**M0Z4F0, Uncharacterized protein, Hordeum vulgare**

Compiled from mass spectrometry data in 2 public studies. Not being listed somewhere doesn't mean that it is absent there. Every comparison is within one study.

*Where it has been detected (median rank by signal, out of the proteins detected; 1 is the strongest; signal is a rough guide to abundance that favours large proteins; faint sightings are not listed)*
root	#230 of 1900 (1 study)
shoot	#450 of 1800 (1 study)
root tip	#800 of 3900 (1 study)

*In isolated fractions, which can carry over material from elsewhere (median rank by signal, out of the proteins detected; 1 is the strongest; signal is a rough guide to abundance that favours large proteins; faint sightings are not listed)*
root tip, chromosome-depleted fraction	#1100 of 4200 (1 study)

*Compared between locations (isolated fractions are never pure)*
shoot vs root, untreated — Hordeum vulgare — 2x lower (n=3)